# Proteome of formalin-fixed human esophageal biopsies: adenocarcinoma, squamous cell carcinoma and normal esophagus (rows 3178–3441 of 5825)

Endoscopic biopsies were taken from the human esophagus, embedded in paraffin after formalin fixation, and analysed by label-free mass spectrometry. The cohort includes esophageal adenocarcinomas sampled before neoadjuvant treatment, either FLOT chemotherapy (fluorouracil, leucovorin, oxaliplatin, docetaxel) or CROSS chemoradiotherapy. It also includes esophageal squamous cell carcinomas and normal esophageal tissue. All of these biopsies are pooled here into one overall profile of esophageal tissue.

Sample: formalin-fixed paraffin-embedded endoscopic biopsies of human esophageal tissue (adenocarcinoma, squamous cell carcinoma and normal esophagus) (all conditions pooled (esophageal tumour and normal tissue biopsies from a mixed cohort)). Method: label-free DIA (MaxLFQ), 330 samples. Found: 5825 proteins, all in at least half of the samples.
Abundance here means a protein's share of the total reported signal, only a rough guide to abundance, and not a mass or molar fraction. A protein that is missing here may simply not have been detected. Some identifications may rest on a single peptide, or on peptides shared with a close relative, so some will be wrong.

3178. HDAC2 (Histone deacetylase 2); 25 ppm, seen in 304 of 330
3179. SELENOT (Thioredoxin reductase-like selenoprotein T); 25 ppm, seen in 302 of 330
3180. TRIP6 (Thyroid receptor-interacting protein 6); 25 ppm, seen in 326 of 330
3181. TRAPPC4 (Trafficking protein particle complex subunit 4); 25 ppm, seen in 329 of 330
3182. FOXRED1 (FAD-dependent oxidoreductase domain-containing protein 1); 25 ppm, seen in 272 of 330
3183. LARS2 (Leucine--tRNA ligase, mitochondrial); 25 ppm, seen in 324 of 330
3184. S100A16 (Protein S100-A16); 25 ppm, seen in 322 of 330
3185. SKIC3 (Superkiller complex protein 3); 25 ppm, seen in 324 of 330
3186. PTPRE (Receptor-type tyrosine-protein phosphatase epsilon); 25 ppm, seen in 324 of 330
3187. NELFCD (Negative elongation factor C/D); 25 ppm, seen in 321 of 330
3188. DHX38 (Pre-mRNA-splicing factor ATP-dependent RNA helicase PRP16); 25 ppm, seen in 323 of 330
3189. CLPB (Mitochondrial disaggregase); 25 ppm, seen in 291 of 330
3190. GNL1 (Guanine nucleotide-binding protein-like 1); 25 ppm
3191. CCDC43 (Coiled-coil domain-containing protein 43); 25 ppm, seen in 304 of 330
3192. CCDC90B (Coiled-coil domain-containing protein 90B, mitochondrial); 25 ppm, seen in 220 of 330
3193. EMG1 (Ribosomal RNA small subunit methyltransferase NEP1); 24 ppm, seen in 314 of 330
3194. C5AR1 (C5a anaphylatoxin chemotactic receptor 1); 24 ppm, seen in 179 of 330
3195. CRYBG2 (Beta/gamma crystallin domain-containing protein 2); 24 ppm, seen in 290 of 330
3196. PDS5A (Sister chromatid cohesion protein PDS5 homolog A); 24 ppm, seen in 325 of 330
3197. SEL1L (Protein sel-1 homolog 1); 24 ppm, seen in 328 of 330
3198. HVCN1 (Voltage-gated hydrogen channel 1); 24 ppm, seen in 305 of 330
3199. GALNT12 (Polypeptide N-acetylgalactosaminyltransferase 12); 24 ppm, seen in 284 of 330
3200. MEAK7 (MTOR-associated protein MEAK7); 24 ppm, seen in 327 of 330
3201. NDUFB1 (NADH dehydrogenase [ubiquinone] 1 beta subcomplex subunit 1); 24 ppm, seen in 323 of 330
3202. PPM1A (Protein phosphatase 1A); 24 ppm, seen in 329 of 330
3203. SMNDC1 (Survival of motor neuron-related-splicing factor 30); 24 ppm, seen in 303 of 330
3204. ZFR (Zinc finger RNA-binding protein); 24 ppm, seen in 317 of 330
3205. PGLYRP2 (N-acetylmuramoyl-L-alanine amidase); 24 ppm, seen in 299 of 330
3206. RMDN1 (Regulator of microtubule dynamics protein 1); 24 ppm, seen in 328 of 330
3207. EML3 (Echinoderm microtubule-associated protein-like 3); 24 ppm, seen in 329 of 330
3208. SMCHD1 (Structural maintenance of chromosomes flexible hinge domain-containing protein 1); 24 ppm, seen in 316 of 330
3209. TIPRL (TIP41-like protein); 24 ppm, seen in 263 of 330
3210. NBAS (NBAS subunit of NRZ tethering complex); 24 ppm, seen in 327 of 330
3211. RAB22A (Ras-related protein Rab-22A); 24 ppm, seen in 293 of 330
3212. TSFM (Elongation factor Ts, mitochondrial); 24 ppm, seen in 290 of 330
3213. GTF3C1 (General transcription factor 3C polypeptide 1); 24 ppm, seen in 324 of 330
3214. CXorf38 (Uncharacterized protein CXorf38); 24 ppm, seen in 317 of 330
3215. CBR3 (Carbonyl reductase [NADPH] 3); 24 ppm, seen in 300 of 330
3216. GMIP (GEM-interacting protein); 24 ppm, seen in 316 of 330
3217. TUFT1 (Tuftelin); 24 ppm, seen in 315 of 330
3218. DCTPP1 (dCTP pyrophosphatase 1); 24 ppm, seen in 325 of 330
3219. TRIM2 (Tripartite motif-containing protein 2); 24 ppm, seen in 259 of 330
3220. RASIP1 (Ras-interacting protein 1); 24 ppm, seen in 267 of 330
3221. GSK3B (Glycogen synthase kinase-3 beta); 24 ppm, seen in 325 of 330
3222. COPS8 (COP9 signalosome complex subunit 8); 24 ppm, seen in 313 of 330
3223. NELFB (Negative elongation factor B); 24 ppm, seen in 300 of 330
3224. ALDOC (Fructose-bisphosphate aldolase C); 24 ppm, seen in 328 of 330
3225. DCD (Dermcidin); 24 ppm, seen in 320 of 330
3226. UAP1L1 (UDP-N-acetylhexosamine pyrophosphorylase-like protein 1); 24 ppm, seen in 322 of 330
3227. UBE3C (Ubiquitin-protein ligase E3C); 24 ppm, seen in 328 of 330
3228. ATL2 (Atlastin-2); 24 ppm, seen in 326 of 330
3229. AAMP (Angio-associated migratory cell protein); 24 ppm, seen in 313 of 330
3230. RFC2 (Replication factor C subunit 2); 24 ppm, seen in 317 of 330
3231. ARHGEF7 (Rho guanine nucleotide exchange factor 7); 24 ppm, seen in 325 of 330
3232. RASAL1 (RasGAP-activating-like protein 1); 24 ppm, seen in 300 of 330
3233. PYM1 (Partner of Y14 and mago); 24 ppm, seen in 324 of 330
3234. SYAP1 (Synapse-associated protein 1); 24 ppm, seen in 298 of 330
3235. INTS11 (Integrator complex subunit 11); 24 ppm, seen in 305 of 330
3236. ACAD8 (Isobutyryl-CoA dehydrogenase, mitochondrial); 24 ppm, seen in 320 of 330
3237. DNAJC2 (DnaJ homolog subfamily C member 2); 24 ppm, seen in 311 of 330
3238. GSTM1 (Glutathione S-transferase Mu 1); 24 ppm, seen in 257 of 330
3239. FCN1 (Ficolin-1); 24 ppm, seen in 238 of 330
3240. AASDHPPT (L-aminoadipate-semialdehyde dehydrogenase-phosphopantetheinyl transferase); 24 ppm, seen in 326 of 330
3241. MICAL1 ([F-actin]-monooxygenase MICAL1); 24 ppm, seen in 327 of 330
3242. SMAP1 (Stromal membrane-associated protein 1); 24 ppm, seen in 316 of 330
3243. PTPRF (Receptor-type tyrosine-protein phosphatase F); 24 ppm, seen in 322 of 330
3244. HECTD3 (E3 ubiquitin-protein ligase HECTD3); 24 ppm
3245. RAP1GDS1 (Rap1 GTPase-GDP dissociation stimulator 1); 24 ppm, seen in 307 of 330
3246. CA9 (Carbonic anhydrase 9); 24 ppm, seen in 195 of 330
3247. FBLN2 (Fibulin-2); 24 ppm, seen in 296 of 330
3248. SRRM1 (Serine/arginine repetitive matrix protein 1); 24 ppm, seen in 325 of 330
3249. QNG1 (Queuosine 5'-phosphate N-glycosylase/hydrolase); 24 ppm, seen in 296 of 330
3250. PTK2B (Protein-tyrosine kinase 2-beta); 24 ppm, seen in 296 of 330
3251. ARFGAP1 (ADP-ribosylation factor GTPase-activating protein 1); 24 ppm, seen in 303 of 330
3252. TSR1 (Pre-rRNA-processing protein TSR1 homolog); 24 ppm, seen in 322 of 330
3253. NCK2 (Cytoplasmic protein NCK2); 24 ppm, seen in 322 of 330
3254. MAD1L1 (Mitotic spindle assembly checkpoint protein MAD1); 24 ppm, seen in 319 of 330
3255. TIMM23 (Mitochondrial import inner membrane translocase subunit Tim23); 24 ppm, seen in 275 of 330
3256. IFIT1 (Antiviral innate immune response effector IFIT1); 24 ppm, seen in 322 of 330
3257. MRPS33 (Small ribosomal subunit protein mS33); 24 ppm, seen in 312 of 330
3258. UNC13D (Protein unc-13 homolog D); 24 ppm, seen in 325 of 330
3259. OPA3 (Optic atrophy 3 protein); 24 ppm, seen in 293 of 330
3260. ARL15 (ADP-ribosylation factor-like protein 15); 24 ppm, seen in 284 of 330
3261. UBE3A (Ubiquitin-protein ligase E3A); 24 ppm, seen in 324 of 330
3262. CACNA2D1 (Voltage-dependent calcium channel subunit alpha-2/delta-1); 24 ppm, seen in 295 of 330
3263. ASF1A (Histone chaperone ASF1A); 23 ppm, seen in 287 of 330
3264. ASPSCR1 (Tether containing UBX domain for GLUT4); 23 ppm, seen in 322 of 330
3265. PEX1 (Peroxisomal ATPase PEX1); 23 ppm, seen in 316 of 330
3266. DCUN1D1 (DCN1-like protein 1); 23 ppm, seen in 329 of 330
3267. RAD21 (Double-strand-break repair protein rad21 homolog); 23 ppm, seen in 319 of 330
3268. MRPL28 (Large ribosomal subunit protein bL28m); 23 ppm, seen in 321 of 330
3269. SBF1 (Myotubularin-related protein 5); 23 ppm, seen in 329 of 330
3270. CUX1 (Protein CASP); 23 ppm, seen in 312 of 330
3271. UBA5 (Ubiquitin-like modifier-activating enzyme 5); 23 ppm, seen in 325 of 330
3272. PRKD2 (Serine/threonine-protein kinase D2); 23 ppm, seen in 327 of 330
3273. OGT (UDP-N-acetylglucosamine--peptide N-acetylglucosaminyltransferase 110 kDa subunit); 23 ppm, seen in 329 of 330
3274. POM121C (Nuclear envelope pore membrane protein POM 121C); 23 ppm, seen in 299 of 330
3275. SURF6 (Surfeit locus protein 6); 23 ppm, seen in 296 of 330
3276. NCKIPSD (NCK-interacting protein with SH3 domain); 23 ppm, seen in 327 of 330
3277. SMC4 (Structural maintenance of chromosomes protein 4); 23 ppm, seen in 307 of 330
3278. CDC42BPB (Serine/threonine-protein kinase MRCK beta); 23 ppm, seen in 329 of 330
3279. SCO2 (Protein SCO2 homolog, mitochondrial); 23 ppm, seen in 324 of 330
3280. TRIP4 (Activating signal cointegrator 1); 23 ppm, seen in 328 of 330
3281. PYCR3 (Pyrroline-5-carboxylate reductase 3); 23 ppm, seen in 291 of 330
3282. INIP (SOSS complex subunit C); 23 ppm, seen in 294 of 330
3283. EDEM3 (ER degradation-enhancing alpha-mannosidase-like protein 3); 23 ppm, seen in 299 of 330
3284. FYB1 (FYN-binding protein 1); 23 ppm, seen in 275 of 330
3285. RBM22 (Pre-mRNA-splicing factor RBM22); 23 ppm, seen in 312 of 330
3286. ATP8B1 (Phospholipid-transporting ATPase IC); 23 ppm, seen in 241 of 330
3287. ABRAXAS2 (BRISC complex subunit Abraxas 2); 23 ppm, seen in 321 of 330
3288. RAB9A (Ras-related protein Rab-9A); 23 ppm, seen in 321 of 330
3289. STK10 (Serine/threonine-protein kinase 10); 23 ppm, seen in 284 of 330
3290. TUBGCP3 (Gamma-tubulin complex component 3); 23 ppm, seen in 325 of 330
3291. PRRC2B (Protein PRRC2B); 23 ppm, seen in 273 of 330
3292. MTX1 (Metaxin-1); 23 ppm, seen in 327 of 330
3293. CLPX (ATP-dependent clpX-like chaperone, mitochondrial); 23 ppm, seen in 311 of 330
3294. GOLIM4 (Golgi integral membrane protein 4); 23 ppm, seen in 325 of 330
3295. NELFA (Negative elongation factor A); 23 ppm, seen in 296 of 330
3296. MRPL1 (Large ribosomal subunit protein uL1m); 23 ppm, seen in 320 of 330
3297. PAPOLA (Poly(A) polymerase alpha); 23 ppm, seen in 317 of 330
3298. LCLAT1 (Lysocardiolipin acyltransferase 1); 23 ppm, seen in 326 of 330
3299. P3H1 (Prolyl 3-hydroxylase 1); 23 ppm, seen in 306 of 330
3300. AAMDC (Mth938 domain-containing protein); 23 ppm, seen in 322 of 330
3301. BOLA1 (BolA-like protein 1); 23 ppm, seen in 319 of 330
3302. MAB21L4 (Protein mab-21-like 4); 23 ppm, seen in 242 of 330
3303. DIDO1 (Death-inducer obliterator 1); 23 ppm, seen in 320 of 330
3304. ZW10 (Centromere/kinetochore protein zw10 homolog); 23 ppm, seen in 328 of 330
3305. TCAF2 (TRPM8 channel-associated factor 2); 23 ppm, seen in 237 of 330
3306. PTGES2 (Prostaglandin E synthase 2); 23 ppm, seen in 320 of 330
3307. BNIP1 (Vesicle transport protein SEC20); 23 ppm, seen in 231 of 330
3308. PPP4R3A (Serine/threonine-protein phosphatase 4 regulatory subunit 3A); 23 ppm, seen in 321 of 330
3309. PLVAP (Plasmalemma vesicle-associated protein); 23 ppm, seen in 294 of 330
3310. ABCB10 (ATP-binding cassette sub-family B member 10, mitochondrial); 23 ppm, seen in 325 of 330
3311. TP53I11 (Tumor protein p53-inducible protein 11); 23 ppm, seen in 284 of 330
3312. SHC1 (SHC-transforming protein 1); 23 ppm, seen in 311 of 330
3313. TMT1B (Thiol S-methyltransferase TMT1B); 23 ppm, seen in 247 of 330
3314. WIPF2 (WAS/WASL-interacting protein family member 2); 23 ppm, seen in 323 of 330
3315. ORMDL3 (ORM1-like protein 3); 23 ppm, seen in 299 of 330
3316. RRP8 (Ribosomal RNA-processing protein 8); 23 ppm, seen in 305 of 330
3317. CALML5 (Calmodulin-like protein 5); 22 ppm, seen in 221 of 330
3318. IGFALS (Insulin-like growth factor-binding protein complex acid labile subunit); 22 ppm, seen in 313 of 330
3319. PIGK (GPI-anchor transamidase); 22 ppm, seen in 322 of 330
3320. ITGAX (Integrin alpha-X); 22 ppm, seen in 301 of 330
3321. NUFIP2 (FMR1-interacting protein NUFIP2); 22 ppm, seen in 327 of 330
3322. TNPO3 (Transportin-3); 22 ppm, seen in 328 of 330
3323. USE1 (Vesicle transport protein USE1); 22 ppm, seen in 323 of 330
3324. MRPS15 (Small ribosomal subunit protein uS15m); 22 ppm, seen in 321 of 330
3325. SNX18 (Sorting nexin-18); 22 ppm, seen in 326 of 330
3326. SCAMP1 (Secretory carrier-associated membrane protein 1); 22 ppm, seen in 312 of 330
3327. NEK7 (Serine/threonine-protein kinase Nek7); 22 ppm, seen in 321 of 330
3328. MAN2B1 (Lysosomal alpha-mannosidase); 22 ppm, seen in 322 of 330
3329. FN3KRP (Ketosamine-3-kinase); 22 ppm
3330. PCCB (Propionyl-CoA carboxylase beta chain, mitochondrial); 22 ppm, seen in 303 of 330
3331. HS1BP3 (HCLS1-binding protein 3); 22 ppm, seen in 326 of 330
3332. LRWD1 (Leucine-rich repeat and WD repeat-containing protein 1); 22 ppm, seen in 312 of 330
3333. DCAF8 (DDB1- and CUL4-associated factor 8); 22 ppm, seen in 326 of 330
3334. SAA4 (Serum amyloid A-4 protein); 22 ppm, seen in 272 of 330
3335. FKBP15 (FK506-binding protein 15); 22 ppm, seen in 321 of 330
3336. PTGR3 (Prostaglandin reductase 3); 22 ppm, seen in 318 of 330
3337. THEMIS2 (Protein THEMIS2); 22 ppm, seen in 300 of 330
3338. AGFG1 (Arf-GAP domain and FG repeat-containing protein 1); 22 ppm, seen in 322 of 330
3339. TAB1 (TGF-beta-activated kinase 1 and MAP3K7-binding protein 1); 22 ppm, seen in 325 of 330
3340. PHLDA2 (Pleckstrin homology-like domain family A member 2); 22 ppm, seen in 308 of 330
3341. WASHC2C (WASH complex subunit 2C); 22 ppm, seen in 328 of 330
3342. ZC3H18 (Zinc finger CCCH domain-containing protein 18); 22 ppm, seen in 317 of 330
3343. HRAS (GTPase HRas); 22 ppm, seen in 322 of 330
3344. AKAP12 (A-kinase anchor protein 12); 22 ppm, seen in 314 of 330
3345. RHOA (Transforming protein RhoA); 22 ppm
3346. SAE1 (SUMO-activating enzyme subunit 1); 22 ppm, seen in 327 of 330
3347. PPP2R5D (Serine/threonine-protein phosphatase 2A 56 kDa regulatory subunit delta isoform); 22 ppm, seen in 315 of 330
3348. NHLRC2 (NHL repeat-containing protein 2); 22 ppm, seen in 327 of 330
3349. WTAP (Pre-mRNA-splicing regulator WTAP); 22 ppm, seen in 316 of 330
3350. DHX8 (ATP-dependent RNA helicase DHX8); 22 ppm, seen in 308 of 330
3351. FHIP2A (FHF complex subunit HOOK interacting protein 2A); 22 ppm, seen in 322 of 330
3352. CLP1 (Polyribonucleotide 5'-hydroxyl-kinase Clp1); 22 ppm, seen in 302 of 330
3353. DST (Dystonin); 22 ppm, seen in 304 of 330
3354. FKBP1A (Peptidyl-prolyl cis-trans isomerase FKBP1A); 22 ppm, seen in 312 of 330
3355. EXOC5 (Exocyst complex component 5); 22 ppm, seen in 326 of 330
3356. INTS3 (Integrator complex subunit 3); 22 ppm, seen in 325 of 330
3357. PSME3IP1 (PSME3-interacting protein); 22 ppm, seen in 189 of 330
3358. NAE1 (NEDD8-activating enzyme E1 regulatory subunit); 22 ppm, seen in 266 of 330
3359. WDR74 (WD repeat-containing protein 74); 22 ppm, seen in 318 of 330
3360. TXNDC9 (Thioredoxin domain-containing protein 9); 22 ppm, seen in 326 of 330
3361. MVK (Mevalonate kinase); 22 ppm, seen in 320 of 330
3362. MRPS7 (Small ribosomal subunit protein uS7m); 22 ppm, seen in 321 of 330
3363. ALG2 (Alpha-1,3/1,6-mannosyltransferase ALG2); 22 ppm, seen in 318 of 330
3364. HELZ2 (3'-5' exoribonuclease HELZ2); 22 ppm, seen in 304 of 330
3365. FIP1L1 (Pre-mRNA 3'-end-processing factor FIP1); 22 ppm, seen in 325 of 330
3366. EMILIN2 (EMILIN-2); 22 ppm, seen in 314 of 330
3367. DSG1 (Desmoglein-1); 22 ppm, seen in 315 of 330
3368. MPDU1 (Mannose-P-dolichol utilization defect 1 protein); 22 ppm, seen in 329 of 330
3369. ILVBL (2-hydroxyacyl-CoA lyase 2); 22 ppm, seen in 318 of 330
3370. MFSD1 (Lysosomal dipeptide transporter MFSD1); 22 ppm, seen in 323 of 330
3371. CARS2 (Probable cysteine--tRNA ligase, mitochondrial); 22 ppm, seen in 281 of 330
3372. FKBP5 (Peptidyl-prolyl cis-trans isomerase FKBP5); 22 ppm, seen in 327 of 330
3373. CD36 (Platelet glycoprotein 4); 22 ppm, seen in 280 of 330
3374. DGLUCY (D-glutamate cyclase, mitochondrial); 22 ppm, seen in 287 of 330
3375. CMTR1 (Cap-specific mRNA (nucleoside-2'-O-)-methyltransferase 1); 22 ppm, seen in 321 of 330
3376. TBC1D15 (TBC1 domain family member 15); 22 ppm, seen in 317 of 330
3377. PPP5C (Serine/threonine-protein phosphatase 5); 22 ppm, seen in 316 of 330
3378. TXN2 (Thioredoxin, mitochondrial); 22 ppm, seen in 315 of 330
3379. PLEKHA7 (Pleckstrin homology domain-containing family A member 7); 22 ppm, seen in 309 of 330
3380. AGPS (Alkyldihydroxyacetonephosphate synthase, peroxisomal); 22 ppm, seen in 320 of 330
3381. EIPR1 (EARP and GARP complex-interacting protein 1); 22 ppm, seen in 305 of 330
3382. SCAMP3 (Secretory carrier-associated membrane protein 3); 22 ppm, seen in 312 of 330
3383. COX7A2L (Cytochrome c oxidase subunit 7A2-like, mitochondrial); 22 ppm, seen in 279 of 330
3384. KPNA6 (Importin subunit alpha-7); 22 ppm, seen in 274 of 330
3385. AGO1 (Protein argonaute-1); 22 ppm, seen in 319 of 330
3386. TOR1AIP2 (Torsin-1A-interacting protein 2); 22 ppm, seen in 327 of 330
3387. NUDT4 (Diphosphoinositol polyphosphate phosphohydrolase 2); 22 ppm, seen in 275 of 330
3388. FIBP (Acidic fibroblast growth factor intracellular-binding protein); 22 ppm, seen in 311 of 330
3389. PARP10 (Protein mono-ADP-ribosyltransferase PARP10); 22 ppm, seen in 324 of 330
3390. ASCC2 (Activating signal cointegrator 1 complex subunit 2); 22 ppm, seen in 327 of 330
3391. GPHN (Gephyrin); 22 ppm, seen in 313 of 330
3392. PRKCI (Protein kinase C iota type); 22 ppm, seen in 313 of 330
3393. COG1 (Conserved oligomeric Golgi complex subunit 1); 22 ppm, seen in 324 of 330
3394. ABCB8 (Mitochondrial potassium channel ATP-binding subunit); 22 ppm, seen in 322 of 330
3395. BUD31 (Protein BUD31 homolog); 22 ppm, seen in 325 of 330
3396. NAGA (Alpha-N-acetylgalactosaminidase); 22 ppm, seen in 255 of 330
3397. AUP1 (Lipid droplet-regulating VLDL assembly factor AUP1); 22 ppm, seen in 316 of 330
3398. VTI1B (Vesicle transport through interaction with t-SNAREs homolog 1B); 22 ppm, seen in 317 of 330
3399. LYRM4 (LYR motif-containing protein 4); 22 ppm, seen in 323 of 330
3400. ZDHHC13 (Palmitoyltransferase ZDHHC13); 21 ppm, seen in 319 of 330
3401. FLAD1 (FAD synthase); 21 ppm, seen in 311 of 330
3402. RELCH (RAB11-binding protein RELCH); 21 ppm, seen in 323 of 330
3403. NAGLU (Alpha-N-acetylglucosaminidase); 21 ppm, seen in 318 of 330
3404. PLEKHG3 (Pleckstrin homology domain-containing family G member 3); 21 ppm, seen in 319 of 330
3405. GTF3C4 (General transcription factor 3C polypeptide 4); 21 ppm, seen in 313 of 330
3406. ZC3H15 (Zinc finger CCCH domain-containing protein 15); 21 ppm, seen in 322 of 330
3407. CD81 (CD81 antigen); 21 ppm, seen in 197 of 330
3408. RPIA (Ribose-5-phosphate isomerase); 21 ppm, seen in 255 of 330
3409. IFT25 (Intraflagellar transport protein 25 homolog); 21 ppm, seen in 318 of 330
3410. TMEM97 (Sigma intracellular receptor 2); 21 ppm, seen in 271 of 330
3411. VPS33A (Vacuolar protein sorting-associated protein 33A); 21 ppm, seen in 325 of 330
3412. ASCC1 (Activating signal cointegrator 1 complex subunit 1); 21 ppm, seen in 325 of 330
3413. ARHGAP27 (Rho GTPase-activating protein 27); 21 ppm, seen in 298 of 330
3414. MTMR9 (Myotubularin-related protein 9); 21 ppm, seen in 316 of 330
3415. DCTN6 (Dynactin subunit 6); 21 ppm, seen in 320 of 330
3416. ARL2 (ADP-ribosylation factor-like protein 2); 21 ppm, seen in 263 of 330
3417. PROM2 (Prominin-2); 21 ppm, seen in 282 of 330
3418. HTRA1 (Serine protease HTRA1); 21 ppm, seen in 325 of 330
3419. GGPS1 (Geranylgeranyl pyrophosphate synthase); 21 ppm, seen in 300 of 330
3420. STK38 (Serine/threonine-protein kinase 38); 21 ppm, seen in 327 of 330
3421. BCKDK (Branched-chain alpha-ketoacid dehydrogenase kinase); 21 ppm, seen in 280 of 330
3422. CASP7 (Caspase-7); 21 ppm, seen in 312 of 330
3423. CUL4A (Cullin-4A); 21 ppm
3424. CD109 (CD109 antigen); 21 ppm, seen in 294 of 330
3425. MRPS31 (Small ribosomal subunit protein mS31); 21 ppm, seen in 294 of 330
3426. ISYNA1 (Inositol-3-phosphate synthase 1); 21 ppm, seen in 280 of 330
3427. CDC40 (Pre-mRNA-processing factor 17); 21 ppm, seen in 315 of 330
3428. THBS2 (Thrombospondin-2); 21 ppm, seen in 171 of 330
3429. LARP4 (La-related protein 4); 21 ppm, seen in 279 of 330
3430. SHTN1 (Shootin-1); 21 ppm, seen in 290 of 330
3431. TACC1 (Transforming acidic coiled-coil-containing protein 1); 21 ppm, seen in 328 of 330
3432. B4GALT4 (Beta-1,4-galactosyltransferase 4); 21 ppm, seen in 279 of 330
3433. MFF (Mitochondrial fission factor); 21 ppm, seen in 328 of 330
3434. CNOT3 (CCR4-NOT transcription complex subunit 3); 21 ppm, seen in 323 of 330
3435. GRAMD4 (GRAM domain-containing protein 4); 21 ppm, seen in 299 of 330
3436. GCC1 (GRIP and coiled-coil domain-containing protein 1); 21 ppm, seen in 310 of 330
3437. TMEM30B (Cell cycle control protein 50B); 21 ppm, seen in 279 of 330
3438. CIAO3 (Cytosolic iron-sulfur assembly component 3); 21 ppm, seen in 291 of 330
3439. TBC1D9B (TBC1 domain family member 9B); 21 ppm, seen in 328 of 330
3440. WDR70 (WD repeat-containing protein 70); 21 ppm, seen in 312 of 330
3441. UQCRH (Cytochrome b-c1 complex subunit 6, mitochondrial); 21 ppm, seen in 318 of 330